== SMC2 Structural maintenance of chromosomes protein 2 in Homo sapiens (entries 1 to 242 of 971) ==

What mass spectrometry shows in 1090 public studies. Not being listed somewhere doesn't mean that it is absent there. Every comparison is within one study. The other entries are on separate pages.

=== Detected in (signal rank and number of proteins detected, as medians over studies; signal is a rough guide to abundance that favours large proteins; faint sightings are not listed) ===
  embryoid bodies | no. 43 of 7200 (1 study)
  LM2 cells | no. 59 of 7400 (1 study)
  RC-K8 cells | no. 66 of 7800 (1 study)
  1BR3-hTERT cells | no. 73 of 7400 (1 study)
  NALM-6 cells | no. 78 of 8100 (1 study)
  OCI-Ly1 cells | no. 77 of 7900 (1 study)
  SNU-C5 cells (Homo sapiens with Escherichia coli) | no. 96 of 9100 (1 study)
  SNU-C5 cells | no. 92 of 8000 (1 study)
  HaCaT cells (Homo sapiens with Human alphaherpesvirus 1) | no. 84 of 5800 (1 study)
  giant cell tumor of bone cells | no. 100 of 7000 (1 study)
  HLE-B3 cells | no. 84 of 4600 (1 study)
  U1 cells (Homo sapiens with Human immunodeficiency virus 1) | no. 110 of 6400 (1 study)
  ovarian clear cell carcinoma cells | no. 100 of 6100 (1 study)
  GSC456 glioblastoma stem cells | no. 110 of 7000 (1 study)
  osteosarcoma cells | no. 120 of 7100 (1 study)
  stem cell-derived cerebral organoids | no. 100 of 5600 (1 study)
  MDA-MB-231-LM2 cells | no. 120 of 5600 (1 study)
  cervical squamous cell carcinoma cells | no. 130 of 6300 (1 study)
  HK-2 cells (Homo sapiens with Severe acute respiratory syndrome coronavirus 2) | no. 110 of 4300 (1 study)
  SW480 and SW620 cells | no. 100 of 3700 (1 study)
  A549 cells (Homo sapiens with Simian adenovirus Y25 with Severe acute respiratory syndrome coronavirus 2) | no. 150 of 6400 (1 study)
  RD cells (Homo sapiens with Enterovirus A71) | no. 100 of 2600 (1 study)
  MCF7 and T47D cells | no. 180 of 7400 (1 study)
  MEL202 R625G-DEG cells | no. 200 of 7900 (1 study)
  KBM-7 cells | no. 200 of 7500 (1 study)
  AC16 cells (Homo sapiens with Severe acute respiratory syndrome coronavirus 2) | no. 150 of 4400 (1 study)
  low-grade serous ovarian cancer cells | no. 130 of 3400 (1 study)
  TEX cells | no. 190 of 6800 (1 study)
  A549-hACE2 cells (Homo sapiens with Severe acute respiratory syndrome coronavirus 2) | no. 200 of 6700 (1 study)
  cancer cell lines | no. 200 of 6900 (2 studies, 200 to 210)
  JJN-3 cells | no. 230 of 8400 (1 study)
  CHME3 cells | no. 160 of 3800 (1 study)
  A549-hACE2 cells | no. 210 of 6700 (1 study)
  MOLT-4 cells | no. 200 of 5600 (2 studies, 120 to 270)
  bladder cancer cell lines | no. 190 of 4900 (1 study)
  CD8+ CAR-T cells | no. 220 of 6400 (1 study)
  THP-1 macrophages (Homo sapiens with Vaccinia virus) | no. 240 of 7200 (1 study)
  NCI-H1568 cells | no. 250 of 7200 (1 study)
  1321N1 cells | no. 320 of 11000 (1 study)
  KMS-34 cells | no. 210 of 4700 (1 study)
  LNCaP AI cells | no. 260 of 6700 (1 study)
  HFFF-TERT fibroblasts (Homo sapiens with Vaccinia virus) | no. 270 of 6900 (2 studies, 250 to 290)
  GP2d cells | no. 260 of 6200 (1 study)
  HFFF-TERT fibroblasts | no. 290 of 6900 (2 studies, 250 to 340)
  testis | no. 270 of 5700 (1 study)
  293T cells (Homo sapiens with Severe acute respiratory syndrome coronavirus 2) | no. 310 of 7600 (1 study)
  KM12L4a cells | no. 280 of 5600 (1 study)
  C-28/I2 cells | no. 230 of 3800 (1 study)
  NCI-H929 cells | no. 350 of 8500 (1 study)
  Huh7 cells (Homo sapiens with MERS coronavirus) | no. 320 of 6900 (1 study)
  SNU-423 cells | no. 310 of 6600 (1 study)
  luminal progenitor cells | no. 300 of 5800 (1 study)
  mammary xenograft tumor (Homo sapiens with Mus musculus) | no. 390 of 8100 (1 study)
  U937 cells | no. 320 of 5400 (6 studies, 67 to 580)
  COR-L24 cells | no. 400 of 8500 (1 study)
  TIG-3 cells | no. 360 of 6700 (1 study)
  fibroblasts (Homo sapiens with Murine respirovirus) | no. 390 of 7300 (1 study)
  Ewing sarcoma xenograft tumors (Homo sapiens with Mus musculus) | no. 340 of 5600 (1 study)
  renal proximal tubular epithelial cells (Homo sapiens with BK polyomavirus) | no. 400 of 7500 (1 study)
  BT-549 cells | no. 350 of 5900 (4 studies, 120 to 1700)
  K029A cells | no. 370 of 6600 (1 study)
  Huh7 cells (Homo sapiens with SARS coronavirus) | no. 380 of 6500 (1 study)
  A673 cells | no. 370 of 5900 (2 studies, 130 to 610)
  bone marrow stromal stem cells | no. 300 of 3700 (1 study)
  renal proximal tubular epithelial cells | no. 440 of 7500 (1 study)
  Hs 578T cells | no. 380 of 5600 (2 studies, 190 to 570)
  ML-2 cells | no. 390 of 5800 (1 study)
  SKOV3-IP1 cells | no. 410 of 6300 (1 study)
  SEM cells | no. 480 of 8100 (1 study)
  HCCLM3 cells | no. 410 of 5800 (1 study)
  urothelial cells | no. 480 of 7500 (1 study)
  UM-UC-3 cells | no. 350 of 4100 (2 studies, 340 to 370)
  urothelial cells (Homo sapiens with BK polyomavirus) | no. 480 of 7500 (1 study)
  Caco-2 cells (Homo sapiens with Severe acute respiratory syndrome coronavirus 2) | no. 400 of 5100 (4 studies, 200 to 580)
  RS4;11 cells | no. 430 of 5800 (1 study)
  iPSC-derived neuronal cells | no. 500 of 7600 (1 study)
  KYSE-270 cells | no. 520 of 8300 (1 study)
  SK-N-SH cells (Homo sapiens with Severe acute respiratory syndrome coronavirus 2) | no. 390 of 4600 (1 study)
  mesangial cells | no. 480 of 6800 (1 study)
  WM239A cells | no. 490 of 7200 (1 study)
  LS1034 cells | no. 520 of 7900 (1 study)
  HUVEC-CS cells | no. 450 of 5900 (1 study)
  LS180 cells | no. 620 of 11000 (1 study)
  iPSC-derived neural cells | no. 540 of 8300 (1 study)
  Hep3B2.1-7 cells | no. 480 of 6600 (1 study)
  A549 cells (Homo sapiens with Human adenovirus C serotype 5) | no. 450 of 5600 (1 study)
  Mast97 cells | no. 570 of 8700 (1 study)
  OCI-AML2 cells | no. 450 of 5200 (2 studies, 420 to 480)
  SK-MEL-28 cells | no. 520 of 7000 (2 studies, 420 to 620)
  JeKo-1 cells | no. 470 of 5500 (1 study)
  A549-ACE2 cells | no. 470 of 5700 (3 studies, 100 to 500)
  Ishikawa cells | no. 460 of 5400 (2 studies, 120 to 800)
  CCRF-CEM cells | no. 380 of 3600 (1 study)
  Ewing sarcoma cells | no. 560 of 7300 (1 study)
  Kasumi-1 cells | no. 440 of 4500 (3 studies, 140 to 630)
  KARPAS-45 cells | no. 380 of 3400 (1 study)
  293T cells | no. 480 of 5400 (2 studies, 320 to 640)
  HPB-ALL cells | no. 370 of 3200 (1 study)
  MAST109 cells | no. 610 of 8700 (1 study)
  HFFF-TERT fibroblasts (Homo sapiens with human cytomegalovirus) | no. 500 of 5800 (1 study)
  OECM-1 cells | no. 550 of 6700 (1 study)
  KG-1a cells | no. 520 of 6000 (1 study)
  LOUCY cells | no. 410 of 3600 (1 study)
  HEL92.1.7 cells | no. 520 of 5800 (1 study)
  A549-ACE2 cells (Homo sapiens with Severe acute respiratory syndrome coronavirus 2) | no. 510 of 5700 (3 studies, 140 to 520)
  NCM460 cells | no. 250 of 1300 (1 study)
  Huh7 cells (Homo sapiens with Severe acute respiratory syndrome coronavirus 2) | no. 530 of 5900 (2 studies, 520 to 530)
  fibroblasts (Homo sapiens with human cytomegalovirus) | no. 560 of 6600 (1 study)
  QBI-293 cells | no. 580 of 7000 (1 study)
  KG-1 cells | no. 540 of 6000 (1 study)
  SCC61 cells | no. 400 of 3300 (1 study)
  ERα-CALUX cells | no. 480 of 4700 (1 study)
  mammary epithelial and breast cancer cell lines | no. 450 of 4300 (1 study)
  Panc 10.05 cells | no. 520 of 5500 (1 study)
  breast cell lines | no. 340 of 2300 (1 study)
  SaOS-2 cells | no. 520 of 5400 (2 studies, 350 to 680)
  SK-N-BE(2) cells (Homo sapiens with Human alphaherpesvirus 3) | no. 530 of 5600 (1 study)
  pancreatic stellate cells | no. 470 of 4200 (1 study)
  A549-ACE2 cells (Homo sapiens with Severe acute respiratory syndrome-related coronavirus) | no. 550 of 5700 (1 study)
  HFE145 cells | no. 360 of 2400 (1 study)
  OCI-AML5 cells | no. 570 of 5900 (1 study)
  osteoblasts | no. 620 of 7100 (1 study)
  OKF6/TERT1 cells | no. 480 of 4100 (1 study)
  U2OS cells | no. 520 of 5000 (19 studies, middle half 330 to 790)
  A549 cells (Homo sapiens with Influenza A virus) | no. 630 of 7100 (4 studies, 480 to 1500)
  RKO cells | no. 540 of 5200 (9 studies, middle half 360 to 660)
  LX-2 cells | no. 640 of 7300 (2 studies, 570 to 710)
  HFFF-TERT fibroblasts (Homo sapiens with Human betaherpesvirus 5) | no. 630 of 7000 (2 studies, 460 to 800)
  ALL-SIL cells | no. 440 of 3300 (1 study)
  A549 cells (Homo sapiens with Influenza B virus) | no. 560 of 5300 (1 study)
  MM6 cells | no. 590 of 5900 (1 study)
  SUM159PT cells | no. 570 of 5600 (5 studies, 280 to 1800)
  SU.86.86 cells | no. 680 of 7900 (1 study)
  HEK293T cells (Homo sapiens with Severe acute respiratory syndrome coronavirus 2) | no. 560 of 5200 (1 study)
  Flp-In T-REx 293 cells | no. 710 of 8300 (1 study)
  HFFF2 cells (Homo sapiens with Human betaherpesvirus 5) | no. 640 of 6800 (1 study)
  D283 Med cells | no. 760 of 9600 (1 study)
  activated CD4+ T cells | no. 460 of 3400 (1 study)
  T24 cells | no. 430 of 3000 (3 studies, 380 to 1000)
  HAP1 cells | no. 670 of 7000 (12 studies, middle half 250 to 1100)
  MDA-MB-468 cells | no. 600 of 5600 (5 studies, 190 to 870)
  Mono-Mac-6 cells | no. 620 of 6000 (1 study)
  embryonic stem cells | no. 680 of 7100 (6 studies, 130 to 1600)
  NB1 cells | no. 740 of 8300 (2 studies, 210 to 1300)
  cultured breast cell line | no. 680 of 6900 (1 study)
  T-ALL cells | no. 560 of 4800 (2 studies, 130 to 1000)
  OE33 cells | no. 550 of 4600 (2 studies, 360 to 740)
  cultured cancer cells | no. 740 of 8300 (1 study)
  KCNR cells | no. 760 of 8700 (1 study)
  Patu-T cells | no. 430 of 2800 (1 study)
  HaCaT cells | no. 520 of 3900 (7 studies, 70 to 1600)
  P12-ICHIKAWA cells | no. 480 of 3300 (1 study)
  H9 embryonic stem cells | no. 560 of 4600 (1 study)
  OV81.2 cells | no. 710 of 7200 (1 study)
  MOLT-16 cells | no. 490 of 3400 (1 study)
  naive pluripotent stem cells | no. 560 of 4300 (1 study)
  BLM cells | no. 750 of 7700 (1 study)
  U251 cells | no. 630 of 5400 (3 studies, 630 to 740)
  SD-1 cells | no. 650 of 5700 (1 study)
  iPSC-derived astrocytes (Homo sapiens with JC polyomavirus) | no. 760 of 7600 (1 study)
  Jurkat cells | no. 670 of 5900 (18 studies, middle half 410 to 830)
  CHP-212 cells | no. 380 of 1900 (1 study)
  A1847 cells | no. 580 of 4400 (1 study)
  bone marrow plasma cells | no. 680 of 5900 (1 study)
  SIG-M5 cells | no. 670 of 5800 (1 study)
  WPMY-1 cells | no. 490 of 3100 (1 study)
  A549 cells | no. 700 of 6300 (28 studies, middle half 390 to 1300)
  mesenchymal stem cells | no. 740 of 6900 (2 studies, 360 to 1100)
  A549 cells (Homo sapiens with Severe acute respiratory syndrome coronavirus 2) | no. 570 of 4100 (4 studies, 320 to 1100)
  92-1 cells | no. 490 of 2900 (1 study)
  OCI-AML3 cells | no. 610 of 4300 (3 studies, 600 to 780)
  NT2-D1 cells | no. 640 of 4800 (1 study)
  WaGa cells (Homo sapiens with Merkel cell polyomavirus) | no. 600 of 4200 (1 study)
  HSB-2 cells | no. 540 of 3300 (1 study)
  LN-229 cells | no. 500 of 2900 (1 study)
  lymphoblastoid cells | no. 560 of 3600 (2 studies, 230 to 890)
  BxPC-3 cells | no. 540 of 3300 (3 studies, 530 to 920)
  LNCaP-abl cells | no. 400 of 1900 (1 study)
  UT-7 cells | no. 720 of 5900 (1 study)
  SW1990 cells | no. 790 of 7000 (1 study)
  MDA-MB-231 cells | no. 620 of 4300 (38 studies, middle half 320 to 1000)
  PNT1A cells | no. 700 of 5300 (1 study)
  dermal microvascular endothelial cells | no. 780 of 6700 (2 studies, 310 to 1300)
  Expi293F cells | no. 560 of 3400 (1 study)
  PEER cells | no. 560 of 3400 (1 study)
  HPNE cells | no. 680 of 4900 (1 study)
  SW480 cells | no. 780 of 6500 (9 studies, middle half 560 to 1100)
  bone marrow reticulocytes | no. 400 of 1700 (1 study)
  SK-MEL-239 cells | no. 660 of 4700 (1 study)
  A-498 cells | no. 710 of 5300 (2 studies, 490 to 930)
  HEK293A cells | no. 650 of 4400 (1 study)
  hESC-derived organoids | no. 830 of 7200 (1 study)
  BT-20 cells | no. 770 of 6000 (2 studies, 150 to 1400)
  iPS cells | no. 570 of 3400 (5 studies, 430 to 1200)
  SET-2 cells | no. 770 of 5900 (1 study)
  GAMG cells | no. 840 of 7000 (2 studies, 520 to 1200)
  SK-N-BE(2) cells | no. 820 of 6600 (2 studies, 590 to 1000)
  RD cells | no. 890 of 7700 (2 studies, 800 to 970)
  SQ20B cells | no. 580 of 3200 (1 study)
  SH-SY5Y cells | no. 850 of 7100 (16 studies, middle half 730 to 960)
  SNU-387 cells | no. 800 of 6300 (2 studies, 170 to 1400)
  SCaBER cells | no. 740 of 5400 (1 study)
  SKM-1 cells | no. 790 of 6000 (1 study)
  HSMM-C3 cells | no. 670 of 4100 (1 study)
  HEK293T cells | no. 730 of 4900 (49 studies, middle half 470 to 1000)
  NCI-H1650 cells | no. 610 of 3300 (1 study)
  Flp-In 293 cells | no. 920 of 7700 (1 study)
  HEK293 cells | no. 780 of 5400 (53 studies, middle half 580 to 1100)
  urothelial tumoroids | no. 660 of 3800 (1 study)
  Ramos cells | no. 720 of 4500 (5 studies, 290 to 940)
  C1R cells | no. 510 of 2200 (1 study)
  T-REx-293 cells | no. 900 of 7100 (2 studies, 410 to 1400)
  AC16 cells | no. 860 of 6500 (2 studies, 720 to 1000)
  RPMI-8226 cells | no. 850 of 6200 (2 studies, 160 to 1500)
  CD34+ hematopoietic stem/progenitor cells | no. 910 of 7000 (1 study)
  VM-Cub-1 cells | no. 530 of 2400 (1 study)
  PL-21 cells | no. 830 of 5700 (1 study)
  gastric cancer cell lines | no. 950 of 7500 (1 study)
  HEL cells | no. 810 of 5500 (1 study)
  Caco-2 cells | no. 830 of 5700 (4 studies, 440 to 1800)
  DAOY cells | no. 850 of 5900 (2 studies, 590 to 1100)
  BJ-5ta cells | no. 880 of 6400 (1 study)
  H4 neuroglioma cells | no. 650 of 3500 (1 study)
  bone marrow mesenchymal stem cells | no. 820 of 5500 (2 studies, 260 to 1400)
  RT-112 cells | no. 560 of 2600 (2 studies, 310 to 820)
  Huh1 cells | no. 850 of 5900 (2 studies, 310 to 1400)
  SeAx cells | no. 650 of 3500 (1 study)
  PeTa cells | no. 680 of 3700 (1 study)
  Burkitt lymphoma tumor | no. 780 of 4900 (1 study)
  AsPC-1 cells | no. 830 of 5300 (2 studies, 710 to 940)
  kidney organoids | no. 680 of 3500 (1 study)
  hCMEC/D3 cells | no. 850 of 5500 (2 studies, 520 to 1200)
  iPSC-derived cardiac cells | no. 950 of 6800 (1 study)
  MKL-1 cells (Homo sapiens with Merkel cell polyomavirus) | no. 720 of 3900 (1 study)
  MOLM-13 cells | no. 800 of 4800 (4 studies, 600 to 1100)
  HT-1080 cells | no. 820 of 5000 (5 studies, 270 to 2000)
  DLD-1 cells | no. 720 of 3800 (9 studies, middle half 590 to 1100)
  MD55A3 cells | no. 1000 of 7700 (1 study)
  neuroblastoma cells | no. 610 of 2700 (2 studies, 290 to 920)
  NCI-H292 cells | no. 910 of 6000 (1 study)
  TT cells | no. 1100 of 8100 (1 study)
  SW620 cells | no. 850 of 5000 (6 studies, 370 to 1900)